Cnot3 (CCR4-NOT transcription complex subunit 3) in Mus musculus

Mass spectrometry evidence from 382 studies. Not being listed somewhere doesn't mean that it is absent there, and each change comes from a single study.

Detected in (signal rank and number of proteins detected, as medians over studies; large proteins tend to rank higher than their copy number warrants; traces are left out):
  mini-oocytes — no. 560 of 6000 (1 study)
  mast cells — no. 740 of 6600 (1 study)
  MIN6 cells — no. 1100 of 8300 (1 study)
  lymph node T cells — no. 1000 of 7000 (1 study)
  late 1-cell embryo — no. 1000 of 5200 (2 studies, 950 to 1100)
  MII oocytes — no. 1100 of 5200 (3 studies, 1100 to 1300)
  spermatogonia — no. 1200 of 5900 (2 studies, 680 to 1700)
  late 2-cell embryo — no. 1200 of 5200 (2 studies, 1100 to 1300)
  muscle stem cells — no. 1300 of 5900 (2 studies, 750 to 1900)
  intestinal crypts — no. 1100 of 4100 (1 study)
  cortical cultures — no. 590 of 1100 (1 study)
  pluripotent stem cells — no. 1500 of 7000 (1 study)
  hematopoietic progenitor cells — no. 1600 of 6600 (1 study)
  reticulocytes — no. 870 of 1900 (1 study)
  4-cell embryo — no. 1200 of 3600 (2 studies, 1100 to 1300)
  γδT17 cells — no. 1600 of 6100 (1 study)
  oocytes — no. 1300 of 3700 (3 studies, 1200 to 1700)
  full-grown oocytes — no. 1300 of 3200 (2 studies, 1200 to 1300)
  liver sinusoidal endothelial cells — no. 1800 of 6500 (1 study)
  spinal cord macrophages — no. 2100 of 8400 (1 study)
  8-cell embryo — no. 1400 of 3900 (2 studies, 1300 to 1600)
  spermatocytes — no. 2000 of 7000 (1 study)
  tenocytes — no. 1900 of 6200 (1 study)
  forebrain excitatory neurons — no. 1600 of 4700 (1 study)
  B16-F10 cells — no. 2100 of 7400 (1 study)
  embryo — no. 1800 of 5400 (2 studies, 1500 to 2000)
  marginal zone B cells — no. 1700 of 4900 (1 study)
  splenic marginal zone B cells — no. 1700 of 4900 (1 study)
  natural killer cells — no. 1600 of 4600 (2 studies, 1300 to 2000)
  CD8+ T cells — no. 2000 of 6600 (13 studies, middle half 1800 to 2300)
  bone marrow inflammatory monocytes — no. 2000 of 6700 (1 study)
  embryonic stem cells — no. 1700 of 5000 (24 studies, middle half 1500 to 2100)
  morula — no. 1600 of 4300 (2 studies, 1300 to 1900)
  immortalized bone marrow-derived macrophages — no. 1800 of 5400 (2 studies, 1500 to 2100)
  ML-1 cells — no. 2100 of 7000 (1 study)
  MH22a cells — no. 2000 of 6300 (1 study)
  leukemia stem cells — no. 1900 of 6100 (2 studies, 1500 to 2400)
  Hepa 1-6 cells — no. 2000 of 6100 (2 studies, 1800 to 2100)
  thymus — no. 2200 of 7800 (3 studies, 1800 to 2300)
  CD4+ T cells — no. 2100 of 7100 (7 studies, 1600 to 2900)
  femur — no. 2000 of 6200 (1 study)
  anterior presomitic mesoderm — no. 2200 of 7500 (1 study)
  embryo head — no. 2200 of 7400 (1 study)
  BMA3.1A7 cells — no. 1900 of 5500 (1 study)
  naive CD4+ T cells — no. 1700 of 4200 (2 studies, 1100 to 2200)
  1-cell embryo — no. 1300 of 2500 (1 study)
  activated B cells — no. 2300 of 7800 (2 studies, 2000 to 2700)
  blastocyst — no. 1800 of 4400 (3 studies, 1400 to 2100)
  T cells — no. 2100 of 6100 (3 studies, 1800 to 2700)
  bone marrow neutrophils — no. 1700 of 4100 (2 studies, 1400 to 2000)
  retinal progenitor cells — no. 1800 of 4700 (1 study)
  blood progenitor cells — no. 2400 of 8300 (1 study)
  spleen — no. 2300 of 7500 (9 studies, middle half 2200 to 2900)
  neocortex — no. 1900 of 5100 (1 study)
  large intestine — no. 2300 of 7300 (1 study)
  spleen B cells — no. 2100 of 5900 (2 studies, 2000 to 2200)
  spinal cord stem cell cultures — no. 1900 of 4900 (1 study)
  somites — no. 2400 of 7500 (1 study)
  pancreatic cancer organoids — no. 2000 of 5100 (1 study)
  bone marrow pro/pre-B cells — no. 1800 of 4200 (1 study)
  bone marrow — no. 2400 of 7600 (2 studies, 2000 to 2800)
  posterior presomitic mesoderm — no. 2400 of 7400 (1 study)
  NIH-3T3 cells — no. 2000 of 5300 (6 studies, 1300 to 3000)
  neural stem cells — no. 1800 of 4000 (3 studies, 1500 to 2500)
  naive CD8+ T cells — no. 2000 of 4700 (2 studies, 1900 to 2100)
  gastruloids — no. 2000 of 5000 (1 study)
  brain endothelial cells — no. 1600 of 3100 (1 study)
  Neuro-2a cells — no. 2400 of 6900 (3 studies, 1900 to 2500)
  head — no. 2300 of 5800 (1 study)
  cytotoxic T cells — no. 2400 of 6600 (5 studies, 1900 to 2500)
  spinal cord neural stem cells — no. 2200 of 5400 (1 study)
  intestine — no. 2700 of 7600 (3 studies, 1900 to 3600)
  embryonic fibroblasts — no. 2500 of 6500 (18 studies, middle half 2100 to 2700)
  subcutaneous adipose tissue — no. 2900 of 8700 (1 study)
  embryonic cerebral cortex — no. 2400 of 6200 (2 studies, 1400 to 3400)
  cortical neurons (Mus musculus with West Nile virus) — no. 2100 of 4800 (1 study)
  inhibitory forebrain neurons — no. 1900 of 3800 (1 study)
  Th2 cells — no. 2600 of 7200 (2 studies, 2600 to 2700)
  visceral adipose tissue — no. 2900 of 8700 (1 study)
  pelvis — no. 2500 of 6100 (1 study)
  hepatoma cells — no. 2900 of 8600 (1 study)
  pre-B cells — no. 1700 of 3000 (2 studies, 1400 to 2100)
  B16 cells — no. 2400 of 5600 (1 study)
  neural retina — no. 2500 of 6200 (2 studies, 2400 to 2700)
  RAW264.7 cells — no. 2400 of 5700 (2 studies, 2100 to 2700)
  LLC cells — no. 2400 of 5500 (1 study)
  cortical neurons — no. 2500 of 6000 (5 studies, 1300 to 3100)
  2-cell embryo — no. 1500 of 2200 (1 study)
  NSC-34 cells — no. 2600 of 6300 (1 study)
  BV-2 cells — no. 2500 of 6200 (3 studies, 2400 to 3800)
  hippocampal CA pyramidal cell layer — no. 2000 of 3800 (1 study)
  preCFU-E bone marrow progenitors — no. 2200 of 4400 (1 study)
  activated splenocytes — no. 2300 of 5000 (1 study)
  lineage-negative bone marrow cells — no. 2100 of 4000 (1 study)
  T-cell blasts — no. 2100 of 4100 (1 study)
  neuroblastoma tumor — no. 3000 of 8200 (2 studies, 2300 to 3700)
  CGR8 cells — no. 2600 of 6000 (1 study)
  E0771 cells — no. 2600 of 6000 (1 study)
  J774A.1 cells — no. 2500 of 5900 (1 study)
  AML cells — no. 2500 of 5600 (1 study)
  microglia — no. 2700 of 6700 (6 studies, 2300 to 5000)
  activated CD4+ T cells — no. 2300 of 4600 (2 studies, 2000 to 2500)
  cultured microglia — no. 2800 of 7000 (1 study)
  forebrain — no. 2900 of 7600 (1 study)
  striatum — no. 2800 of 7200 (4 studies, 2400 to 4000)
  glomeruli — no. 3300 of 9700 (1 study)
  skin fibroblasts — no. 2500 of 5400 (1 study)
  hepatocytes — no. 2700 of 6600 (3 studies, 2300 to 3900)
  forearm bone — no. 2700 of 6400 (1 study)
  midbrain — no. 2400 of 5100 (1 study)
  podocytes — no. 2900 of 7400 (1 study)
  pancreatic cancer cells — no. 2900 of 7100 (1 study)
  preMegE bone marrow progenitors — no. 2200 of 4200 (1 study)
  stomach — no. 3000 of 7700 (2 studies, 2600 to 3500)
  testis — no. 2900 of 7200 (5 studies, 2500 to 3500)
  gonadal adipose tissue — no. 2800 of 6400 (1 study)
  bEnd.3 cells — no. 2500 of 5300 (2 studies, 2400 to 2700)
  Ba/F3 cells — no. 2500 of 5300 (2 studies, 2400 to 2600)
  bone marrow-derived macrophages — no. 2700 of 6200 (7 studies, 1800 to 4300)
  fetal liver HSPCs — no. 2100 of 3800 (1 study)
  round spermatids — no. 2700 of 6100 (2 studies, 2600 to 2900)
  MEF cells — no. 2500 of 5100 (1 study)
  skeletal muscle — no. 2800 of 6500 (3 studies, 1800 to 5600)
  paw skin — no. 2900 of 6900 (2 studies, 2800 to 3100)
  glomerulus — no. 3100 of 7400 (2 studies, 2000 to 4100)
  brown adipose tissue — no. 2700 of 5600 (4 studies, 2000 to 3200)
  peritoneal macrophages — no. 2900 of 6800 (1 study)
  Pfa1 cells — no. 2300 of 4100 (1 study)
  colon — no. 3200 of 8200 (4 studies, 3000 to 4400)
  ovary — no. 3000 of 6900 (2 studies, 2900 to 3000)
  MutuDC cells — no. 2900 of 6400 (1 study)
  bone marrow monocytes — no. 2300 of 4100 (1 study)
  peritoneal exudate cells — no. 2500 of 4700 (1 study)
  pancreatic islets — no. 3100 of 7200 (4 studies, 2900 to 4600)
  fibroblasts — no. 2900 of 6400 (2 studies, 2700 to 3200)
  Hoxb8 progenitor cells — no. 2500 of 4800 (1 study)
  C2C12 cells — no. 2900 of 6100 (2 studies, 2800 to 3000)
  muscle-tendon junction — no. 2200 of 3400 (1 study)
  lung tumor — no. 2600 of 5000 (2 studies, 2200 to 3100)
  NCU10K cells — no. 2200 of 3600 (1 study)
  IMG microglial cells — no. 3300 of 7700 (2 studies, 2700 to 3800)
  induced regulatory T cells — no. 2300 of 3800 (1 study)
  jejunum — no. 3300 of 7600 (2 studies, 3000 to 3500)
  blood myeloid cells — no. 2900 of 6000 (1 study)
  lung — no. 3100 of 6500 (12 studies, middle half 2500 to 3400)
  spleen T cells — no. 2200 of 3300 (1 study)
  kidney — no. 3100 of 6800 (7 studies, 2400 to 5100)
  B cells — no. 3200 of 6800 (2 studies, 2700 to 3600)
  kidney glomerulus — no. 3600 of 8800 (1 study)
  AML12 cells — no. 2900 of 5800 (2 studies, 2700 to 3200)
  Paneth cells — no. 2600 of 4600 (1 study)
  peritoneal mast cells — no. 2700 of 4700 (1 study)
  mIMCD-3 cells — no. 2800 of 5100 (2 studies, 2700 to 2800)
  retina — no. 2900 of 5400 (6 studies, 1300 to 3000)
  Paneth cells (Mus musculus with Salmonella enterica) — no. 2600 of 4600 (1 study)
  KPK cells — no. 2400 of 3700 (1 study)
  pancreas — no. 3400 of 7400 (2 studies, 3200 to 3500)
  heart — no. 2900 of 5400 (4 studies, 2200 to 3800)
  colon epithelial cells — no. 3300 of 6800 (3 studies, 2300 to 4300)
  Hoxb8-derived macrophages — no. 2800 of 5100 (2 studies, 2700 to 3000)
  cerebellum — no. 3300 of 6700 (4 studies, 2400 to 3700)
  cerebral cortex — no. 3300 of 6800 (5 studies, 2600 to 4800)
  blood basophils — no. 2500 of 3700 (1 study)
  thoracic aorta — no. 3600 of 7900 (1 study)
  primary myoblasts — no. 3100 of 6000 (1 study)
  LM3 cells — no. 3100 of 5800 (1 study)
  N9 microglia — no. 3300 of 6300 (1 study)
  liver — no. 3100 of 5700 (41 studies, middle half 2400 to 3800)
  small intestine — no. 3200 of 6000 (2 studies, 1700 to 4700)
  KP-1 cells — no. 2500 of 3600 (1 study)
  tendon — no. 2500 of 3600 (1 study)
  brain — no. 3300 of 6100 (17 studies, middle half 2900 to 3700)
  astrocytes — no. 3500 of 6800 (2 studies, 3000 to 3900)
  hippocampus — no. 3200 of 5600 (14 studies, middle half 2700 to 3600)
  macrophages — no. 3200 of 5500 (2 studies, 3000 to 3300)
  splenic red pulp macrophages — no. 3400 of 6400 (1 study)
  subcutaneous white adipose tissue — no. 3600 of 7100 (2 studies, 2700 to 4500)
  cortical astrocytes — no. 3500 of 6500 (1 study)
  calvarial osteoblasts — no. 3000 of 4800 (1 study)
  cortex — no. 3600 of 6700 (1 study)
  kidney medullary cells — no. 2900 of 4200 (1 study)
  cardiac outflow tract — no. 3500 of 6200 (1 study)
  CLU177 cells — no. 2900 of 4100 (1 study)
  small cell lung cancer cells — no. 3400 of 5700 (1 study)
  thalamus — no. 4300 of 8800 (1 study)
  primary neurons — no. 4400 of 9200 (1 study)
  hippocampal neurons — no. 3900 of 7300 (2 studies, 3900 to 4000)
  pericytes — no. 3300 of 5000 (1 study)
  preosteoclasts — no. 3500 of 5600 (1 study)
  ileum — no. 3700 of 6100 (1 study)
  prefrontal cortex — no. 3700 of 6200 (3 studies, 2800 to 3900)
  lung fibroblasts — no. 4100 of 7100 (1 study)
  cancer-associated fibroblasts — no. 3600 of 5500 (1 study)
  hypothalamus — no. 4100 of 7100 (3 studies, 2300 to 4300)
  gonadal white adipocytes — no. 4400 of 7600 (1 study)
  pancreatic epithelial cells — no. 3700 of 5400 (1 study)
  dorsal root ganglion — no. 4800 of 8800 (2 studies, 4500 to 5000)
  Th17 cells — no. 4000 of 6000 (1 study)
  sciatic nerve — no. 4400 of 7100 (2 studies, 4100 to 4800)
  proximal colon — no. 4100 of 5900 (1 study)
  distal colon — no. 4100 of 6000 (1 study)
  intestinal epithelial cells — no. 4900 of 7300 (1 study)

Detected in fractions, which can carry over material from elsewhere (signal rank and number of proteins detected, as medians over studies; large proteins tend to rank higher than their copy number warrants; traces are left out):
  bone marrow, cytoplasm — no. 1500 of 7300 (1 study)
  small intestinal epithelial cells, cytosol — no. 1500 of 4900 (1 study)
  embryonic stem cells, nucleus — no. 1800 of 6700 (1 study)
  bone marrow, membranes — no. 2400 of 8500 (1 study)

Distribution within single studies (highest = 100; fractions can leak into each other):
  microglia 100, cultured microglia 83, BV-2 cells 48
  small intestine 100, bone marrow 84, large intestine 79, liver 79, down to skeletal muscle 36
  paw skin 100, dorsal root ganglion 45, sciatic nerve 43, dorsal spinal cord 34

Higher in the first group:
  activated vs naive [primary B cells from mouse lymph nodes]: 1.7x (n=3)
  LPS (6 h) vs untreated [immortalized mouse macrophages (wild type)]: 3.6x (n=3)
  LPS (24 h) vs untreated [immortalized mouse macrophages (wild type)]: 3.1x (n=3)
  wild-type Citrobacter rodentium infection vs uninfected [intestinal epithelial cells isolated from the colon of mice]: 1.3x (n=2)
  4F mini-oocytes (day 21) vs in vivo fully grown oocytes [oocyte-like cells (mini-oocytes) induced in culture from mouse embryonic stem cells vs fully grown oocytes collected from ovaries of mice]: 2.8x (n=3)
  8F mini-oocytes (day 21) vs in vivo fully grown oocytes [oocyte-like cells (mini-oocytes) induced in culture from mouse embryonic stem cells vs fully grown oocytes collected from ovaries of mice]: 2.3x (n=3)
  IFN-γ activation vs resting [phagosomes isolated from RAW264.7 mouse macrophages]: quantified only in IFN-γ (n=3)
  Ube2h conditional knockout vs wild type [sorted blood reticulocytes of mice]: 1.5x (n=3)
  Ube2h conditional knockout (Vav1-Cre) vs wild type [sorted blood reticulocytes of mice]: 1.7x (n=3)
  Maea conditional knockout (Vav1-Cre) vs wild type [sorted blood reticulocytes of mice]: 1.7x (n=2)

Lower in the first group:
  4 weeks vs 1 week of age [brain of C57BL/6J mice]: 1.6x (n=9)
  CYLD-deficient vs wild-type, day 3 of reprogramming [mouse embryonic fibroblasts and early iPSC colonies during reprogramming with Yamanaka factors]: 1.7x (n=3)
  CYLD-deficient vs wild-type, day 4 of reprogramming [mouse embryonic fibroblasts and early iPSC colonies during reprogramming with Yamanaka factors]: 1.6x (n=3)
  4 weeks vs 1 week of age [kidney of C57BL/6J mice]: 1.9x (n=10)
  postnatal day 1 vs embryonic day 15.5, wild type [whole lenses of postnatal day 1 C57BL/6J mice vs whole lenses of embryonic day 15.5 C57BL/6J mice]: 1.4x (n=3)
  anoxia vs normoxia, both in stiff collagen matrix [NIH 3T3 mouse fibroblasts embedded in 3D collagen type I matrices]: 1.8x (n=3)
  24 h 2D culture of primary hepatocytes vs whole liver [primary hepatocytes isolated from liver of adult male C57BL/6NTac mice and 2D-cultured vs liver of adult male C57BL/6NTac mice]: 1.6x (n=8)

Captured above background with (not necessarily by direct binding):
  BirA*-Roquin-1 pull-down vs BirA* alone [streptavidin pull-downs of BirA*-fusion proximity labeling in mouse embryonic fibroblasts (MEFs)]: 42x (n=4)
  FLAG-Eif4a2 isoform 1 pull-down vs empty FLAG vector [anti-FLAG pull-downs from Eif4a2-knockout mouse embryonic stem cells]: 34x (n=3)
  FLAG-Eif4a2 PTC pull-down vs empty FLAG vector [anti-FLAG pull-downs from Eif4a2-knockout mouse embryonic stem cells]: 5.3x (n=3)
  TurboID-TTP pull-down vs TurboID alone, both after LPS for 4 h [streptavidin pull-downs of biotinylated proteins from mouse RAW264.7 macrophage cells expressing TurboID]: 6.2x (n=3)
  TurboID-TTP pull-down vs TurboID alone, both after epoxomicin for 4 h [streptavidin pull-downs of biotinylated proteins from mouse RAW264.7 macrophage cells expressing TurboID]: 4.7x (n=3)

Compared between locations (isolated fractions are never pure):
  Lgr5-high cells vs Lgr5-low cells [Mus musculus]: 1.6x higher (n=12)
  nucleus vs cytosol [mouse neural stem cells]: 1.9x lower (n=4)
  exosomes vs parental cell lysate [Mus musculus T-cell blasts]: 2.6x lower (n=3)

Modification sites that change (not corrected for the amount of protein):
  S297 phosphorylation (Q8K0V4): 4OHT induction of cRAF-ErT2 (2 h) vs non-induced, both with DMSO [Erk1-knockout, Erk2-null mouse embryonic stem cells expressing analogue-sensitive Erk2 Q103A and inducible cRAF-ErT2]: 5.4x higher (n=3)
  S297 phosphorylation (Q8K0V4): 1-NM-PP1 vs DMSO pretreatment, both with 4OHT induction [Erk1-knockout, Erk2-null mouse embryonic stem cells expressing analogue-sensitive Erk2 Q103A and inducible cRAF-ErT2]: 4x lower (n=3)
  S299 phosphorylation (Q8K0V4): BCNU and auranofin (2 h) vs untreated, both without insulin [3T3-L1 adipocytes differentiated in culture from fibroblasts]: 1.8x lower (n=4)
  S299 phosphorylation (Q8K0V4): TNF vs untreated, both insulin-stimulated [mouse 3T3-L1 adipocytes differentiated in culture]: 1.9x higher (n=4)
  S299 phosphorylation (Q8K0V4): dexamethasone vs untreated, both unstimulated [mouse 3T3-L1 adipocytes differentiated in culture]: 1.5x lower (n=4)
  S299 phosphorylation (Q8K0V4): TNF vs untreated, both unstimulated [mouse 3T3-L1 adipocytes differentiated in culture]: 1.9x higher (n=4)
  S299 phosphorylation (Q8K0V4): quizartinib (24 h) vs untreated [mouse Ba/F3 cells expressing FLT3-ITD with the insertion in the juxtamembrane domain]: 2.3x lower (n=4)
  S299 phosphorylation (Q8K0V4): day 3 vs day 1 after plating, wild-type Erk1 [mouse NIH3T3 cell clones stably expressing human Erk1]: 2.8x lower (n=3)
  S299 phosphorylation (Q8K0V4): day 3 vs day 1 after plating, Erk1 R84H [mouse NIH3T3 cell clones stably expressing human Erk1]: 2.2x lower (n=3)
  S299 phosphorylation (Q8K0V4): Fgfr2 lacking exon 18 fused to Bicc1 vs full-length Fgfr2 fused to Bicc1 [mouse NMuMG mammary epithelial cells stably expressing the indicated construct]: 1.6x higher (n=3)
  T529 phosphorylation (Q8K0V4): TNF vs untreated, both insulin-stimulated [mouse 3T3-L1 adipocytes differentiated in culture]: 1.8x lower (n=4)
  T529 phosphorylation (Q8K0V4): etoposide (0.5 µM, 4 h) vs untreated [mouse embryonic stem cells grown in SILAC medium]: 2.2x lower (n=2)